# Arabidopsis thaliana AED1, Aspartyl protease AED1

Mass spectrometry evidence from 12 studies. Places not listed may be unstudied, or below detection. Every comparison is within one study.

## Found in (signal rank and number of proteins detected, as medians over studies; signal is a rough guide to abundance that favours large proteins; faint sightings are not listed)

* leaf [rank 1200 of 2400 (4 studies, 910 to 1300)]
* whole plant [rank 1800 of 4600 (3 studies, 1700 to 3900)]

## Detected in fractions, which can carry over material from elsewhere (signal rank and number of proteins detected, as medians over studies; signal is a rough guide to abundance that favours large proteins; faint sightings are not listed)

* leaf, apoplastic fluid [rank 6 of 1300 (1 study)]
* leaf apoplast, apoplastic fluid (Arabidopsis thaliana with Albugo candida) [rank 19 of 2000 (1 study)]
* leaf apoplast, apoplastic fluid (Arabidopsis thaliana with Albugo laibachii) [rank 58 of 2000 (1 study)]
* leaf apoplast, apoplastic fluid [rank 71 of 1800 (1 study)]
* chloroplasts [rank 1000 of 3700 (1 study)]

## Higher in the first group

* ciaf1-1 mutant vs wild type Col-0 [leaves of mature rosette of Arabidopsis thaliana]: 2.4x (n=2)
* iron deficiency vs control [rosette leaves of hydroponically grown Arabidopsis thaliana Col-0 plants]: 3.6x (n=4)
* pNHP1 line vs wild type [leaves of 28-day-old Arabidopsis thaliana plants]: 2.5x (n=3)
* pNHP2 line vs wild type [leaves of 28-day-old Arabidopsis thaliana plants]: 2.8x (n=3)